Title: Proteome of cultured primary human brain microvascular endothelial cells (1 to 242 of 5327)

Primary human brain microvascular endothelial cells, the cells that line the capillaries forming the blood-brain barrier, were grown on collagen I-coated flasks in endothelial growth medium. These untreated cells were lysed whole and their proteins measured by label-free data-independent acquisition mass spectrometry. They are the control for experiments in which the cells were exposed to morphine, a mu-opioid receptor agonist used for pain relief.

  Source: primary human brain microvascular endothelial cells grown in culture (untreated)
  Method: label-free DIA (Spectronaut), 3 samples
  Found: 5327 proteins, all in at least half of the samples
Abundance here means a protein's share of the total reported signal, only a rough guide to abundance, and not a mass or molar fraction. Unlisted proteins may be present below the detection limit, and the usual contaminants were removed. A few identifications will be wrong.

Gene name	Accession	Amount (%)
ACTG1	P63261	4.8
VIM	P08670	4.3
ANXA2	P07355	2.2
GAPDH	P04406	1.4
H4C1	P62805	1.3
EEF1A1	P68104	1.2
TUBA1B	P68363	1.2
H2AC11/H2AC7/H2AC20/…	P0C0S8	1.1
MYH9	P35579	1.1
TUBB4A	P04350	0.98
FLNB	O75369	0.87
HSP90AB1	P08238	0.84
HSPA8	P11142	0.81
LGALS1	P09382	0.81
FLNA	P21333	0.69
PKM	P14618	0.68
HSPA5	P11021	0.68
PLEC	Q15149	0.67
HSPB1	P04792	0.65
EEF2	P13639	0.63
H2BC5/H2BC4/H2BC18/…	P58876	0.63
LMNA	P02545	0.59
ANXA5	P08758	0.58
AHNAK	Q09666	0.57
HSP90B1	P14625	0.56
H3C1	P68431	0.53
TGM2	P21980	0.5
TXNDC5	Q8NBS9	0.47
PDIA3	P30101	0.47
ENO1	P06733	0.46
ACTN1	P12814	0.44
PPIA	P62937	0.42
PRDX1	Q06830	0.42
P4HB	P07237	0.4
CLTC	Q00610	0.38
TPI1	P60174	0.36
DYNC1H1	Q14204	0.35
CFL1	P23528	0.35
VCP	P55072	0.34
HSPG2	P98160	0.33
FASN	P49327	0.33
LDHA	P00338	0.33
ATP5F1A	P25705	0.32
YWHAZ	P63104	0.31
ATP5F1B	P06576	0.31
HSPD1	P10809	0.3
ALDOA	P04075	0.3
ANXA1	P04083	0.3
MSN	P26038	0.29
NES	P48681	0.28
HSP90AA1	P07900	0.28
ACTBL2	Q562R1	0.28
TPM4	P67936	0.28
THBS1	P07996	0.27
TKT	P29401	0.27
TLN1	Q9Y490	0.27
RACK1	P63244	0.27
PFN1	P07737	0.27
HNRNPK	P61978	0.26
TMSB4X	P62328	0.26
ANPEP	P15144	0.25
RDX	P35241	0.25
TPM3	P06753	0.24
HNRNPA2B1	P22626	0.24
SERPINH1	P50454	0.23
RPS3	P23396	0.22
CALR	P27797	0.22
EIF4A1	P60842	0.22
SPTAN1	Q13813	0.22
ANXA6	P08133	0.22
PPIB	P23284	0.22
GANAB	Q14697	0.21
VWF	P04275	0.21
EEF1G	P26641	0.21
PGK1	P00558	0.21
PDIA6	Q15084	0.21
HNRNPA1	P09651	0.2
NCL	P19338	0.2
LDHB	P07195	0.2
PDIA4	P13667	0.2
MYL6	P60660	0.2
HSPE1	P61604	0.2
HNRNPU	Q00839	0.19
RPS9	P46781	0.19
RPSA	P08865	0.19
FSCN1	Q16658	0.19
MDH2	P40926	0.19
SPTBN1	Q01082	0.18
IQGAP1	P46940	0.18
S100A6	P06703	0.18
MIF	P14174	0.18
TAGLN2	P37802	0.18
RPN1	P04843	0.18
FLNC	Q14315	0.17
MVP	Q14764	0.17
HSPA9	P38646	0.17
CKAP4	Q07065	0.17
TUBB3	Q13509	0.17
MYOF	Q9NZM1	0.16
RPS13	P62277	0.16
TUBB	P07437	0.16
YWHAE	P62258	0.16
CCT3	P49368	0.16
VCL	P18206	0.15
PRDX6	P30041	0.15
CLIC1	O00299	0.15
HNRNPC	P07910	0.15
UBA1	P22314	0.15
RPL7	P18124	0.15
NME1-NME2	_TFIAIKPDGVQR_.3	0.15
WDR1	O75083	0.15
GDI2	P50395	0.15
PRKDC	P78527	0.15
RPS3A	P61247	0.14
RAN	P62826	0.14
GSTP1	P09211	0.14
RPS27A	P62979	0.14
PGD	P52209	0.13
CCT8	P50990	0.13
RPS18	P62269	0.13
CAVIN1	Q6NZI2	0.13
SND1	Q7KZF4	0.13
RPS8	P62241	0.13
TUBB6	Q9BUF5	0.13
RPS4X	P62701	0.13
TCP1	P17987	0.13
ACTN4	O43707	0.13
DHX9	Q08211	0.13
ACLY	P53396	0.13
DDX5	P17844	0.13
PABPC1	P11940	0.13
CALM1/CALM2/CALM3	P0DP23	0.12
PGAM1	P18669	0.12
FKBP1A	P62942	0.12
PECAM1	P16284	0.12
EIF4A2	Q14240	0.12
RPLP2	P05387	0.12
HYOU1	Q9Y4L1	0.12
HNRNPM	P52272	0.12
RPLP0	P05388	0.12
CANX	P27824	0.12
ITGB1	P05556	0.11
EFTUD2	Q15029	0.11
RPS11	P62280	0.11
FABP5	Q01469	0.11
CCT2	P78371	0.11
COPA	P53621	0.11
HNRNPH1	P31943	0.11
ACTA2	P62736	0.11
XRCC6	P12956	0.11
TUFM	P49411	0.11
PFKP	Q01813	0.1
DDX39B	Q13838	0.1
PCBP2	Q15366	0.1
MYO1C	O00159	0.1
MCAM	P43121	0.1
CCT4	P50991	0.1
MYH10	P35580	0.1
RPL30	P62888	0.1
COPG1	Q9Y678	0.1
G6PD	P11413	0.1
RNH1	P13489	0.1
RPL12	P30050	0.099
DDX3X	O00571	0.099
EEF1D	P29692	0.098
NPM1	P06748	0.098
RPS19	P39019	0.097
PHB2	Q99623	0.097
RPS7	P62081	0.096
MACF1	_LTVEEAVR_.2	0.096
STMN1	P16949	0.096
PNP	P00491	0.096
MYL12A/MYL12B	P19105	0.095
VAT1	Q99536	0.095
RPS16	P62249	0.094
STIP1	P31948	0.094
RPS15A	P62244	0.093
CTNNA1	P35221	0.091
KCTD12	Q96CX2	0.091
RAC1	P63000	0.091
CD59	P13987	0.09
RAB7A	P51149	0.09
ITGA5	P08648	0.09
RPS25	P62851	0.09
HADHA	P40939	0.09
ACTR3	P61158	0.089
HDLBP	Q00341	0.088
PHB	_FDAGELITQR_.2	0.088
CAP1	Q01518	0.088
XRCC5	P13010	0.087
TMSB10	P63313	0.087
RAB11B	Q15907	0.087
UCHL1	P09936	0.087
RPL27	P61353	0.086
CCT5	P48643	0.086
CRYZ	Q08257	0.086
RPL13	P26373	0.085
PLS3	P13797	0.085
GSTO1	P78417	0.085
SFPQ	P23246	0.085
VDAC1	P21796	0.085
ATP1A1	P05023	0.084
NONO	Q15233	0.084
PRDX2	P32119	0.083
DDOST	P39656	0.082
DPYSL2	Q16555	0.082
COL18A1	P39060	0.082
ILF3	Q12906	0.082
RPL5	P46777	0.081
RPL3	P39023	0.081
PCBP1	Q15365	0.081
UCK2	Q9BZX2	0.08
CCT7	Q99832	0.079
RPS20	P60866	0.079
RPS14	P62263	0.079
EPRS1	P07814	0.079
RPL27A	P46776	0.079
PTBP1	P26599	0.079
CAPN2	P17655	0.078
HSPA1B/HSPA1A	P0DMV9	0.078
RPS5	P46782	0.077
RPS2	P15880	0.077
PARK7	Q99497	0.076
TALDO1	P37837	0.076
RPL10A	P62906	0.076
VDAC2	P45880	0.075
PDCD6IP	Q8WUM4	0.075
RPL26	P61254	0.075
RHOC	P08134	0.075
EIF5A	P63241	0.074
KHSRP	Q92945	0.074
TUBA1C	Q9BQE3	0.074
HMGB1	P09429	0.073
PPP1CA	P62136	0.073
HSPA4	P34932	0.073
ILF2	Q12905	0.073
SRSF1	Q07955	0.072
SLC25A5	P05141	0.072
ZYX	Q15942	0.072
HADHB	P55084	0.072
RRBP1	Q9P2E9	0.072
COPB2	P35606	0.072

Cytoskeletal proteins lead the list: cytoplasmic actin, vimentin, filamins, myosin-9 and plectin, together with annexin A2, glycolytic enzymes and chaperones. The basement-membrane proteoglycan perlecan (HSPG2), transglutaminase 2 and nestin are also among the more abundant proteins, in line with a matrix-producing, proliferating endothelial culture.